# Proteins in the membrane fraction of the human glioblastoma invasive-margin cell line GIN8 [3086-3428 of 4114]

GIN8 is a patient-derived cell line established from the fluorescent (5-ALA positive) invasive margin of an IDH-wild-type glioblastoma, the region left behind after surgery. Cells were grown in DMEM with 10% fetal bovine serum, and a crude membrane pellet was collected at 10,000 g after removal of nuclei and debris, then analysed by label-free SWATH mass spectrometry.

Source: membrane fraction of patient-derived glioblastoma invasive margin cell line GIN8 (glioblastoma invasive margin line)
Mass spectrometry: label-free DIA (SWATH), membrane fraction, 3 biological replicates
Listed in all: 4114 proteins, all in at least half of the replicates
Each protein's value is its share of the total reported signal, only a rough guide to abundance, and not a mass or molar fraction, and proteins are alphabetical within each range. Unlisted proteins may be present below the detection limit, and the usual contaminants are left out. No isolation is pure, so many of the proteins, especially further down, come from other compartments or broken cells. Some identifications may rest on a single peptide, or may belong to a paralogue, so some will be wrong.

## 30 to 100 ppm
gene_name,accession,description,usual_location
DDX47,Q9H0S4,Probable ATP-dependent RNA helicase DDX47,nucleus and nucleolus

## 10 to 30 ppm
gene_name,protein_id,description,usual_location
AARSD1,Q9BTE6,Alanyl-tRNA editing protein Aarsd1,cytoplasm
ABCB10,Q9NRK6,"ATP-binding cassette sub-family B member 10, mitochondrial",mitochondrion
ACADS,P16219,"Short-chain specific acyl-CoA dehydrogenase, mitochondrial",mitochondrion
ACBD6,Q9BR61,Acyl-CoA-binding domain-containing protein 6,cytoplasm and nucleus
ACIN1,Q9UKV3,Apoptotic chromatin condensation inducer in the nucleus,nucleus and nucleoplasm
AFG2A,Q8NB90,ATPase family gene 2 protein homolog A,cytoplasm and mitochondrion
AGO1,Q9UL18,Protein argonaute-1,cytoplasm and p-body
AGPAT5,Q9NUQ2,1-acyl-sn-glycerol-3-phosphate acyltransferase epsilon,endoplasmic reticulum and nucleus
AK6,Q9Y3D8,Adenylate kinase isoenzyme 6,cytoplasm and nucleus
ALG12,Q9BV10,"Dol-P-Man:Man(7)GlcNAc(2)-PP-Dol alpha-1,6-mannosyltransferase",endoplasmic reticulum
ALG3,Q92685,"Dol-P-Man:Man(5)GlcNAc(2)-PP-Dol alpha-1,3-mannosyltransferase",endoplasmic reticulum
ALPL,P05186,"Alkaline phosphatase, tissue-nonspecific isozyme",cell membrane and extracellular vesicle membrane
AMFR,Q9UKV5,E3 ubiquitin-protein ligase AMFR,endoplasmic reticulum
APPL2,Q8NEU8,DCC-interacting protein 13-beta,early endosome membrane and nucleus
ARHGAP17,Q68EM7,Rho GTPase-activating protein 17,membrane and cytoplasm
ARL4D/ARL4C,P49703,ADP-ribosylation factor-like protein 4D,nucleus and nucleolus
ARMC6,Q6NXE6,Armadillo repeat-containing protein 6,
ARMC9,Q7Z3E5,LisH domain-containing protein ARMC9,cytoplasm and cytoskeleton
ARSA,P15289,Arylsulfatase A,endoplasmic reticulum and lysosome
ARSB,P15848,Arylsulfatase B,lysosome and cell surface
ATAD3B,Q5T9A4,ATPase family AAA domain-containing protein 3B,mitochondrion
ATG3,Q9NT62,Ubiquitin-like-conjugating enzyme ATG3,cytoplasm
ATL1,Q8WXF7,Atlastin-1,endoplasmic reticulum and Golgi
ATP13A3,Q9H7F0,Polyamine-transporting ATPase 13A3,recycling endosome membrane and early endosome membrane
AURKAIP1,Q9NWT8,Small ribosomal subunit protein mS38,mitochondrion and nucleus
B3GAT3,O94766,Galactosylgalactosylxylosylprotein 3-beta-glucuronosyltransferase 3,Golgi
B4GAT1,O43505,"Beta-1,4-glucuronyltransferase 1",Golgi
BCL2L13,Q9BXK5,Bcl-2-like protein 13,mitochondrion and nucleus
BPNT1,O95861,"3'(2'),5'-bisphosphate nucleotidase 1",
BRI3,O95415,Membrane protein BRI3,lysosome and cytoplasm
BTF3L4,Q96K17,Transcription factor BTF3 homolog 4,
BTN3A2,P78410,Butyrophilin subfamily 3 member A2,cell membrane
C11orf98,E9PRG8,Uncharacterized protein C11orf98,
C1GALT1C1,Q96EU7,C1GALT1-specific chaperone 1,membrane
CAMK2G,Q13555,Calcium/calmodulin-dependent protein kinase type II subunit gamma,sarcoplasmic reticulum membrane
CAPS,Q13938,Calcyphosin,cytoplasm
CASP3,P42574,Caspase-3,cytoplasm
CBX3,Q13185,Chromobox protein homolog 3,nucleus
CCPG1,Q9ULG6,Cell cycle progression protein 1,cytoplasmic granule membrane
CD99,P14209,CD99 antigen,membrane
CDC23,Q9UJX2,Cell division cycle protein 23 homolog,
CDC42BPA,Q5VT25,Serine/threonine-protein kinase MRCK alpha,cytoplasm and cell projection
CELF2,O95319,CUGBP Elav-like family member 2,nucleus and cytoplasm
CERS6,Q6ZMG9,Ceramide synthase 6,endoplasmic reticulum
CHD4,Q14839,Chromodomain-helicase-DNA-binding protein 4,nucleus and cytoplasm
CLIP1,P30622,CAP-Gly domain-containing linker protein 1,cytoplasm and cytoskeleton
CMSS1,Q9BQ75,Protein CMSS1,
CNOT7,Q9UIV1,CCR4-NOT transcription complex subunit 7,nucleus and cytoplasm
CNPY3,Q9BT09,Protein canopy homolog 3,endoplasmic reticulum
COA1,Q9GZY4,Cytochrome c oxidase assembly factor 1 homolog,mitochondrion
COG6,Q9Y2V7,Conserved oligomeric Golgi complex subunit 6,Golgi
COL14A1,Q05707,Collagen alpha-1(XIV) chain,secreted and extracellular space
COMMD1,Q8N668,COMM domain-containing protein 1,nucleus and cytoplasm
COPS5,Q92905,COP9 signalosome complex subunit 5,cytoplasm and cytosol
COX7C,P15954,"Cytochrome c oxidase subunit 7C, mitochondrial",mitochondrion
CRELD2,Q6UXH1,Protein disulfide isomerase CRELD2,endoplasmic reticulum
CRIPT,Q9P021,Cysteine-rich PDZ-binding protein,cytoplasm and synapse
CUX1,Q13948,Protein CASP,Golgi
DAB2,P98082,Disabled homolog 2,cytoplasm and cytoplasmic vesicle
DCLK1,O15075,Serine/threonine-protein kinase DCLK1,
DCTN6,O00399,Dynactin subunit 6,cytoplasm and cytoskeleton
DDX19A,Q9NUU7,ATP-dependent RNA helicase DDX19A,cytoplasm and nucleus
DDX27,Q96GQ7,Probable ATP-dependent RNA helicase DDX27,nucleus and nucleolus
DGKA,P23743,Diacylglycerol kinase alpha,cytoplasm and cytosol
DHODH,Q02127,"Dihydroorotate dehydrogenase (quinone), mitochondrial",mitochondrion
DHX16,O60231,Pre-mRNA-splicing factor ATP-dependent RNA helicase DHX16,nucleus and nucleoplasm
DHX57,Q6P158,Putative ATP-dependent RNA helicase DHX57,
DIAPH3,Q9NSV4,Protein diaphanous homolog 3,cytoplasm and nucleus
DNAJB12,Q9NXW2,DnaJ homolog subfamily B member 12,endoplasmic reticulum and nucleus
DNAJB6,O75190,DnaJ homolog subfamily B member 6,cytoplasm and perinuclear region
DNAJC19,Q96DA6,Mitochondrial import inner membrane translocase subunit TIM14,mitochondrion
DNPH1,O43598,5-hydroxymethyl-dUMP N-hydrolase,cytoplasm and nucleus
DPYSL4,O14531,Dihydropyrimidinase-related protein 4,cytoplasm
DTNB,O60941,Dystrobrevin beta,cytoplasm and postsynaptic density
DUSP12,Q9UNI6,Dual specificity protein phosphatase 12,nucleus and cytoplasm
DUSP3,P51452,Dual specificity protein phosphatase 3,nucleus and cytoplasm
EHBP1,Q8NDI1,EH domain-binding protein 1,cytoplasm and membrane
ELP1,O95163,Elongator complex protein 1,cytoplasm and nucleus
EMG1,Q92979,Ribosomal RNA small subunit methyltransferase NEP1,nucleus and nucleolus
EOGT,Q5NDL2,EGF domain-specific O-linked N-acetylglucosamine transferase,endoplasmic reticulum
ERBB2,P04626,Receptor tyrosine-protein kinase erbB-2,cell membrane and cell projection
ERI1,Q8IV48,3'-5' exoribonuclease 1,cytoplasm and nucleus
ERMP1,Q7Z2K6,Endoplasmic reticulum metallopeptidase 1,endoplasmic reticulum
EXOSC10,Q01780,Exosome complex component 10,cytoplasm and nucleus
EXOSC2,Q13868,Exosome complex component RRP4,cytoplasm and nucleus
EXOSC6,Q5RKV6,Exosome complex component MTR3,cytoplasm and nucleus
FADS1,O60427,Acyl-CoA (8-3)-desaturase,endoplasmic reticulum and mitochondrion
FADS2,O95864,Acyl-CoA 6-desaturase,endoplasmic reticulum
FAHD1,Q6P587,"Oxaloacetate tautomerase FAHD1, mitochondrial",mitochondrion and cytoplasm
FAM111A,Q96PZ2,Serine protease FAM111A,nucleus and chromosome
FAM210A,Q96ND0,Protein FAM210A,membrane and mitochondrion
FASTKD2,Q9NYY8,"FAST kinase domain-containing protein 2, mitochondrial",mitochondrion
FMC1,Q96HJ9,Protein FMC1 homolog,mitochondrion
GABARAPL2,P60520,Gamma-aminobutyric acid receptor-associated protein-like 2,cytoplasmic vesicle and autophagosome
GAR1,Q9NY12,H/ACA ribonucleoprotein complex subunit 1,nucleus and nucleolus
GATD1,Q8NB37,Glutamine amidotransferase-like class 1 domain-containing protein 1,secreted and early endosome
GFM2,Q969S9,"Ribosome-releasing factor 2, mitochondrial",mitochondrion
GIGYF2,Q6Y7W6,GRB10-interacting GYF protein 2,
GMDS,O60547,"GDP-mannose 4,6 dehydratase",
GNG5B/GNG5,A0A804HLA8,Guanine nucleotide-binding protein G(I)/G(S)/G(O) subunit gamma-5B,cell membrane
GNL3,Q9BVP2,Guanine nucleotide-binding protein-like 3,nucleus and nucleolus
GOLM2,Q6P4E1,Protein GOLM2,membrane
GOSR1,O95249,Golgi SNAP receptor complex member 1,Golgi
GPC1,P35052,Glypican-1,cell membrane and endosome
GPKOW,Q92917,G-patch domain and KOW motifs-containing protein,nucleus
GPR107,Q5VW38,Protein GPR107,cell membrane and Golgi
GRWD1,Q9BQ67,Glutamate-rich WD repeat-containing protein 1,nucleus and nucleolus
GSDME,O60443,Gasdermin-E,cell membrane and cytoplasm
GSTZ1,O43708,Maleylacetoacetate isomerase,cytoplasm
GTPBP10,A4D1E9,GTP-binding protein 10,nucleus and nucleolus
GYS1,P13807,"Glycogen [starch] synthase, muscle",
HABP4,Q5JVS0,Intracellular hyaluronan-binding protein 4,nucleus and cytoplasm
HINT3,Q9NQE9,Adenosine 5'-monophosphoramidase HINT3,cytoplasm and nucleus
HMBS,P08397,Porphobilinogen deaminase,cytoplasm and cytosol
HMGN1,P05114,Non-histone chromosomal protein HMG-14,nucleus and cytoplasm
HNRNPLL,Q8WVV9,Heterogeneous nuclear ribonucleoprotein L-like,
HSD17B7,P56937,3-keto-steroid reductase/17-beta-hydroxysteroid dehydrogenase 7,endoplasmic reticulum
HTRA1,Q92743,Serine protease HTRA1,cell membrane and secreted
IAH1,Q2TAA2,Isoamyl acetate-hydrolyzing esterase 1 homolog,
ICMT,O60725,Protein-S-isoprenylcysteine O-methyltransferase,endoplasmic reticulum
IDE,P14735,Insulin-degrading enzyme,cytoplasm and cytosol
IDI1,Q13907,Isopentenyl-diphosphate Delta-isomerase 1,peroxisome
IFIT5,Q13325,Interferon-induced protein with tetratricopeptide repeats 5,cell projection and ruffle membrane
IFRD1,O00458,Interferon-related developmental regulator 1,
IGSF3,O75054,Immunoglobulin superfamily member 3,membrane
IPO4,Q8TEX9,Importin-4,cytoplasm and nucleus
ITFG1,Q8TB96,T-cell immunomodulatory protein,secreted and membrane
ITGA1,P56199,Integrin alpha-1,membrane
JAM2,P57087,Junctional adhesion molecule B,cell membrane and cell junction
KIF13B,Q9NQT8,Kinesin-like protein KIF13B,cytoplasm and cytoskeleton
LEPROTL1,O95214,Leptin receptor overlapping transcript-like 1,membrane
LPXN,O60711,Leupaxin,cytoplasm and cell junction
LRCH3,Q96II8,DISP complex protein LRCH3,cytoplasm
LRP12,Q9Y561,Low-density lipoprotein receptor-related protein 12,membrane and coated pit
LRRFIP2,Q9Y608,Leucine-rich repeat flightless-interacting protein 2,
LSM14A,Q8ND56,Protein LSM14 homolog A,cytoplasm and p-body
LSM6,P62312,U6 snRNA-associated Sm-like protein LSm6,cytoplasm and nucleus
LSM8,O95777,U6 snRNA-associated Sm-like protein LSm8,nucleus
LTBP1,Q14766,Latent-transforming growth factor beta-binding protein 1,secreted and extracellular space
LYPLAL1,Q5VWZ2,Lysophospholipase-like protein 1,cytoplasm and cytosol
MANEA,Q5SRI9,"Glycoprotein endo-alpha-1,2-mannosidase",Golgi
MAPKAPK2,P49137,MAP kinase-activated protein kinase 2,cytoplasm and nucleus
MCOLN1,Q9GZU1,Mucolipin-1,late endosome membrane and lysosome
MED23,Q9ULK4,Mediator of RNA polymerase II transcription subunit 23,nucleus
METTL1,Q9UBP6,tRNA (guanine-N(7)-)-methyltransferase,nucleus
MGLL,Q99685,Monoglyceride lipase,cytoplasm and cytosol
MGME1,Q9BQP7,Mitochondrial genome maintenance exonuclease 1,mitochondrion
MGST2,Q99735,Microsomal glutathione S-transferase 2,endoplasmic reticulum and microsome membrane
MPP1,Q00013,55 kDa erythrocyte membrane protein,cell membrane and cell projection
MRAS,O14807,Ras-related protein M-Ras,cell membrane
MRM1,Q6IN84,"rRNA methyltransferase 1, mitochondrial",mitochondrion
MRPL34,Q9BQ48,Large ribosomal subunit protein bL34m,mitochondrion
MRPL42,Q9Y6G3,Large ribosomal subunit protein mL42,mitochondrion
MRPS10,P82664,Small ribosomal subunit protein uS10m,mitochondrion
MRPS11,P82912,Small ribosomal subunit protein uS11m,mitochondrion
MRPS14,O60783,Small ribosomal subunit protein uS14m,mitochondrion
MSH6,P52701,DNA mismatch repair protein Msh6,nucleus and chromosome
MT-ND5,P03915,NADH-ubiquinone oxidoreductase chain 5,mitochondrion
MTAP,Q13126,S-methyl-5'-thioadenosine phosphorylase,cytoplasm and nucleus
MTFR1L,Q9H019,Mitochondrial fission regulator 1-like,mitochondrion
MTIF3,Q9H2K0,"Translation initiation factor IF-3, mitochondrial",mitochondrion
MUL1,Q969V5,Mitochondrial ubiquitin ligase activator of NFKB 1,mitochondrion and peroxisome
MX1,P20591,Interferon-induced GTP-binding protein Mx1,cytoplasm and endoplasmic reticulum
MYL6B,P14649,Myosin light chain 6B,
NAA40,Q86UY6,N-alpha-acetyltransferase 40,cytoplasm and nucleus
NAGA,P17050,Alpha-N-acetylgalactosaminidase,lysosome
NAGLU,P54802,Alpha-N-acetylglucosaminidase,lysosome
NAT10,Q9H0A0,RNA cytidine acetyltransferase,nucleus and nucleolus
NDUFAF1,Q9Y375,"Complex I intermediate-associated protein 30, mitochondrial",mitochondrion
NDUFAF5,Q5TEU4,"Arginine-hydroxylase NDUFAF5, mitochondrial",mitochondrion
NDUFAF6,Q330K2,"NADH dehydrogenase (ubiquinone) complex I, assembly factor 6",mitochondrion and cytoplasm
NDUFC2,O95298,NADH dehydrogenase [ubiquinone] 1 subunit C2,mitochondrion
NEK6,Q9HC98,Serine/threonine-protein kinase Nek6,cytoplasm and nucleus
NEMF,O60524,Ribosome quality control complex subunit NEMF,cytoplasm and cytosol
NF1,P21359,Neurofibromin,nucleus and nucleolus
NHP2,Q9NX24,H/ACA ribonucleoprotein complex subunit 2,nucleus and nucleolus
NIP7,Q9Y221,60S ribosome subunit biogenesis protein NIP7 homolog,nucleus and nucleolus
NLE1,Q9NVX2,Notchless protein homolog 1,nucleus and nucleolus
NOL6,Q9H6R4,Nucleolar protein 6,nucleus and nucleolus
NOP2,P46087,28S rRNA (cytosine(4447)-C(5))-methyltransferase,nucleus and nucleolus
NPTX1,Q15818,Neuronal pentraxin-1,secreted and cytoplasmic vesicle
NUDCD3,Q8IVD9,NudC domain-containing protein 3,
NUDT3,O95989,Diphosphoinositol polyphosphate phosphohydrolase 1,cytoplasm and nucleus
NUP43,Q8NFH3,Nucleoporin Nup43,chromosome and centromere
OSBPL10,Q9BXB5,Oxysterol-binding protein-related protein 10,cytoplasm and cytoskeleton
OSGEPL1,Q9H4B0,"tRNA N6-adenosine threonylcarbamoyltransferase, mitochondrial",mitochondrion
OSTF1,Q92882,Osteoclast-stimulating factor 1,cytoplasm
OSTM1,Q86WC4,Osteopetrosis-associated transmembrane protein 1,lysosome
OTUD4,Q01804,OTU domain-containing protein 4,cytoplasm and nucleus
OVCA2,Q8WZ82,Esterase OVCA2,
PAK1IP1,Q9NWT1,p21-activated protein kinase-interacting protein 1,nucleus and nucleolus
PAK4,O96013,Serine/threonine-protein kinase PAK 4,cytoplasm
PAPOLA,P51003,Poly(A) polymerase alpha,cytoplasm and nucleus
PARD3,Q8TEW0,Partitioning defective 3 homolog,cytoplasm and endomembrane system
PARP14,Q460N5,Protein mono-ADP-ribosyltransferase PARP14,nucleus and cytoplasm
PARP4,Q9UKK3,Protein mono-ADP-ribosyltransferase PARP4,cytoplasm and nucleus
PARP9,Q8IXQ6,Protein mono-ADP-ribosyltransferase PARP9,cytoplasm and cytosol
PBK,Q96KB5,Lymphokine-activated killer T-cell-originated protein kinase,
PCID2,Q5JVF3,PCI domain-containing protein 2,cytoplasm and nucleus
PDK1,Q15118,"[Pyruvate dehydrogenase (acetyl-transferring)] kinase isozyme 1, mitochondrial",mitochondrion
PDS5B,Q9NTI5,Sister chromatid cohesion protein PDS5 homolog B,nucleus
PEA15,Q15121,Astrocytic phosphoprotein PEA-15,cytoplasm
PHLDA1,Q8WV24,Pleckstrin homology-like domain family A member 1,cytoplasm and cytoplasmic vesicle
PHLDB1,Q86UU1,Pleckstrin homology-like domain family B member 1,
PHLDB2,Q86SQ0,Pleckstrin homology-like domain family B member 2,cytoplasm and cell cortex
PITHD1,Q9GZP4,PITH domain-containing protein 1,cytoplasm
PLAUR,Q03405,Urokinase plasminogen activator surface receptor,cell membrane and cell projection
PLCG1,P19174,"1-phosphatidylinositol 4,5-bisphosphate phosphodiesterase gamma-1",cell projection and lamellipodium
PLPP3,O14495,Phospholipid phosphatase 3,cell membrane and basolateral cell membrane
PMM2,O15305,Phosphomannomutase 2,cytoplasm
PNPO,Q9NVS9,Pyridoxine-5'-phosphate oxidase,
POLR1C,O15160,DNA-directed RNA polymerases I and III subunit RPAC1,nucleus and nucleolus
POLR2E,P19388,"DNA-directed RNA polymerases I, II, and III subunit RPABC1",nucleus and nucleolus
POLR2H,P52434,"DNA-directed RNA polymerases I, II, and III subunit RPABC3",nucleus and nucleolus
POLR2L,P62875,"DNA-directed RNA polymerases I, II, and III subunit RPABC5",nucleus and nucleolus
POMGNT1,Q8WZA1,"Protein O-linked-mannose beta-1,2-N-acetylglucosaminyltransferase 1",Golgi
POP1,Q99575,Ribonucleases P/MRP protein subunit POP1,nucleus and nucleolus
PPIG,Q13427,Peptidyl-prolyl cis-trans isomerase G,nucleus
PPME1,Q9Y570,Protein phosphatase methylesterase 1,
PPP2R5C,Q13362,Serine/threonine-protein phosphatase 2A 56 kDa regulatory subunit gamma isoform,nucleus and chromosome
PPP6C,O00743,Serine/threonine-protein phosphatase 6 catalytic subunit,mitochondrion and cytoplasm
PRORP,O15091,Mitochondrial ribonuclease P catalytic subunit,mitochondrion
PRPF3,O43395,U4/U6 small nuclear ribonucleoprotein Prp3,nucleus
PSPH,P78330,Phosphoserine phosphatase,cytoplasm and cytosol
PTDSS2,Q9BVG9,Phosphatidylserine synthase 2,endoplasmic reticulum
PTGR3,Q8N4Q0,Prostaglandin reductase 3,peroxisome
PTPRJ,Q12913,Receptor-type tyrosine-protein phosphatase eta,cell membrane and cell projection
PWP1,Q13610,Periodic tryptophan protein 1 homolog,nucleus and nucleolus
QSOX2,Q6ZRP7,Sulfhydryl oxidase 2,membrane and secreted
RAB4B,P61018,Ras-related protein Rab-4B,cell membrane and early endosome membrane
RABGGTB,P53611,Geranylgeranyl transferase type-2 subunit beta,
RAP2A,P10114,Ras-related protein Rap-2a,midbody and cell projection
RAPH1,Q70E73,Ras-associated and pleckstrin homology domains-containing protein 1,cell membrane and cell projection
RBM34,P42696,RNA-binding protein 34,nucleus and nucleolus
RBMS2,Q15434,"RNA-binding motif, single-stranded-interacting protein 2",nucleus
RCC1L,Q96I51,RCC1-like G exchanging factor-like protein,mitochondrion
RELL1,Q8IUW5,RELT-like protein 1,cell membrane
RETREG2,Q8NC44,Reticulophagy regulator 2,endoplasmic reticulum
RETREG3,Q86VR2,Reticulophagy regulator 3,endoplasmic reticulum
REXO4,Q9GZR2,RNA exonuclease 4,nucleus and nucleolus
RFC1,P35251,Replication factor C subunit 1,nucleus
RHBDF2,Q6PJF5,Inactive rhomboid protein 2,endoplasmic reticulum and cell membrane
RMC1,Q96DM3,Regulator of MON1-CCZ1 complex,lysosome and late endosome membrane
RMND1,Q9NWS8,Required for meiotic nuclear division protein 1 homolog,mitochondrion
RNF214,Q8ND24,RING finger protein 214,
RNMT,O43148,mRNA cap guanine-N(7) methyltransferase,nucleus
RNPS1,Q15287,RNA-binding protein with serine-rich domain 1,nucleus and cytoplasm
RO60,P10155,RNA-binding protein RO60,cytoplasm
RPEL1/RPE,Q2QD12,Ribulose-phosphate 3-epimerase-like protein 1,
RRP1B,Q14684,Ribosomal RNA processing protein 1 homolog B,nucleus and nucleolus
SARM1,Q6SZW1,NAD(+) hydrolase SARM1,cytoplasm and cell projection
SART3,Q15020,"Spliceosome associated factor 3, U4/U6 recycling protein",nucleus and nucleoplasm
SCAF4,O95104,SR-related and CTD-associated factor 4,nucleus
SEC23IP,Q9Y6Y8,SEC23-interacting protein,cytoplasmic vesicle and copii-coated vesicle membrane
SEC24B,O95487,Protein transport protein Sec24B,cytoplasmic vesicle and copii-coated vesicle membrane
SECTM1,Q8WVN6,Secreted and transmembrane protein 1,cell membrane and secreted
SELENOT,P62341,Thioredoxin reductase-like selenoprotein T,endoplasmic reticulum
SEMA4C,Q9C0C4,Semaphorin-4C,postsynaptic density membrane and cytoplasmic vesicle
SEPTIN5,Q99719,Septin-5,cytoplasm and cytoskeleton
SF3B4,Q15427,Splicing factor 3B subunit 4,nucleus
SF3B6,Q9Y3B4,Splicing factor 3B subunit 6,nucleus
SLC17A5,Q9NRA2,Sialin,basolateral cell membrane and cytoplasmic vesicle
SLC25A17,O43808,Peroxisomal membrane protein PMP34,cytoplasm and peroxisome
SLC25A32,Q9H2D1,Solute carrier family 25 member 32,mitochondrion
SLC26A2,P50443,Sulfate transporter,cell membrane and apical cell membrane
SLC37A4,O43826,Glucose-6-phosphate exchanger SLC37A4,endoplasmic reticulum
SLC39A6,Q13433,Zinc transporter ZIP6,cell membrane and cell projection
SLC49A4,Q96SL1,Solute carrier family 49 member 4,lysosome
SLC6A9,P48067,Sodium- and chloride-dependent glycine transporter 1,cell membrane
SLC9A6,Q92581,Sodium/hydrogen exchanger 6,endosome membrane and recycling endosome membrane
SLK,Q9H2G2,STE20-like serine/threonine-protein kinase,cytoplasm
SLMAP,Q14BN4,Sarcolemmal membrane-associated protein,cell membrane and sarcolemma
SMPD1,P17405,Sphingomyelin phosphodiesterase,lysosome and lipid droplet
SMTN,P53814,Smoothelin,cytoplasm and cytoskeleton
SNRNP40,Q96DI7,U5 small nuclear ribonucleoprotein 40 kDa protein,nucleus
SNX7,Q9UNH6,Sorting nexin-7,early endosome membrane
SNX8,Q9Y5X2,Sorting nexin-8,early endosome membrane
SORBS3,O60504,Vinexin,cell junction and cytoplasm
SORT1,Q99523,Sortilin,Golgi and endosome membrane
SPART,Q8N0X7,Spartin,cytoplasm and midbody
SPG21,Q9NZD8,Maspardin,cytoplasm and cytosol
SPG7,Q9UQ90,Mitochondrial inner membrane m-AAA protease component paraplegin,mitochondrion
SRPX,P78539,Sushi repeat-containing protein SRPX,cell surface
SRSF10,O75494,Serine/arginine-rich splicing factor 10,nucleus and cytoplasm
STK11IP,Q8N1F8,Serine/threonine-protein kinase 11-interacting protein,cytoplasm
STRIP1,Q5VSL9,Striatin-interacting protein 1,cytoplasm
STRN3,Q13033,Striatin-3,cytoplasm and membrane
STX17,P56962,Syntaxin-17,endoplasmic reticulum and smooth endoplasmic reticulum membrane
STX6,O43752,Syntaxin-6,Golgi and recycling endosome membrane
TAGLN3,Q9UI15,Transgelin-3,
TBC1D24,Q9ULP9,TBC1 domain family member 24,cell membrane and cytoplasm
TBCE,Q15813,Tubulin-specific chaperone E,cytoplasm and cytoskeleton
TBL1XR1,Q9BZK7,F-box-like/WD repeat-containing protein TBL1XR1,nucleus
TEX2,Q8IWB9,Testis-expressed protein 2,endoplasmic reticulum and nucleus
TGFB1,P01137,Transforming growth factor beta-1 proprotein,secreted and extracellular space
TGFBR2,P37173,TGF-beta receptor type-2,cell membrane and membrane raft
TGOLN2,O43493,Trans-Golgi network integral membrane protein 2,cell membrane and Golgi
THBS2,P35442,Thrombospondin-2,
THOC2,Q8NI27,THO complex subunit 2,nucleus and cytoplasm
THRAP3,Q9Y2W1,Thyroid hormone receptor-associated protein 3,nucleus and nucleoplasm
TIMM22,Q9Y584,Mitochondrial import inner membrane translocase subunit Tim22,mitochondrion
TIMM29,Q9BSF4,Mitochondrial import inner membrane translocase subunit Tim29,mitochondrion
TMEM104,Q8NE00,Transmembrane protein 104,membrane
TMEM115,Q12893,Transmembrane protein 115,Golgi
TMEM160,Q9NX00,Transmembrane protein 160,mitochondrion
TMEM245,Q9H330,Transmembrane protein 245,membrane
TMEM41B,Q5BJD5,Transmembrane protein 41B,endoplasmic reticulum and endomembrane system
TMEM59,Q9BXS4,Transmembrane protein 59,late endosome membrane and lysosome
TMT1A,Q9H8H3,Thiol S-methyltransferase TMT1A,lipid droplet and endoplasmic reticulum
TNKS1BP1,Q9C0C2,182 kDa tankyrase-1-binding protein,nucleus and cytoplasm
TOE1,Q96GM8,Target of EGR1 protein 1,nucleus and nucleolus
TOMM22,Q9NS69,Mitochondrial import receptor subunit TOM22 homolog,mitochondrion
TPM2,P07951,Tropomyosin beta chain,cytoplasm and cytoskeleton
TPST1,O60507,Protein-tyrosine sulfotransferase 1,Golgi
TRAM2,Q15035,Translocating chain-associated membrane protein 2,membrane
TRAPPC1,Q9Y5R8,Trafficking protein particle complex subunit 1,Golgi and endoplasmic reticulum
TRIO,O75962,Triple functional domain protein,cytoplasm and cell projection
TRNT1,Q96Q11,"CCA tRNA nucleotidyltransferase 1, mitochondrial",mitochondrion and cytoplasm
TRPM4,Q8TD43,Transient receptor potential cation channel subfamily M member 4,cell membrane and endoplasmic reticulum
TTC1,Q99614,Tetratricopeptide repeat protein 1,
UBE3C,Q15386,Ubiquitin-protein ligase E3C,
UBQLN2,Q9UHD9,Ubiquilin-2,cytoplasm and nucleus
UBR4,Q5T4S7,E3 ubiquitin-protein ligase UBR4,cytoplasm and cytoskeleton
UCHL3,P15374,Ubiquitin carboxyl-terminal hydrolase isozyme L3,cytoplasm
UCK2,Q9BZX2,Uridine-cytidine kinase 2,
UHRF1,Q96T88,E3 ubiquitin-protein ligase UHRF1,nucleus
USP7,Q93009,Ubiquitin carboxyl-terminal hydrolase 7,nucleus and cytoplasm
USP8,P40818,Ubiquitin carboxyl-terminal hydrolase 8,cytoplasm and nucleus
VPS35L,Q7Z3J2,VPS35 endosomal protein-sorting factor-like,membrane and endosome
WARS2,Q9UGM6,"Tryptophan--tRNA ligase, mitochondrial",mitochondrion
WASH3P/WASH2P,C4AMC7,Putative WAS protein family homolog 3,early endosome and early endosome membrane
WASHC4,Q2M389,WASH complex subunit 4,early endosome
WBP11,Q9Y2W2,WW domain-binding protein 11,nucleus and cytoplasm
WDR11,Q9BZH6,WD repeat-containing protein 11,cytoplasm and cytoskeleton
WDR12,Q9GZL7,Ribosome biogenesis protein WDR12,nucleus and nucleolus
XPNPEP1,Q9NQW7,Xaa-Pro aminopeptidase 1,cytoplasm and cytosol
XPO7,Q9UIA9,Exportin-7,cytoplasm and nucleus
XPOT,O43592,Exportin-T,nucleus and cytoplasm
XXYLT1,Q8NBI6,Xyloside xylosyltransferase 1,endoplasmic reticulum
YAP1,P46937,Transcriptional coactivator YAP1,cytoplasm and nucleus
ZCCHC24,Q8N2G6,Zinc finger CCHC domain-containing protein 24,
ZFP36L1,Q07352,mRNA decay activator protein ZFP36L1,nucleus and cytoplasm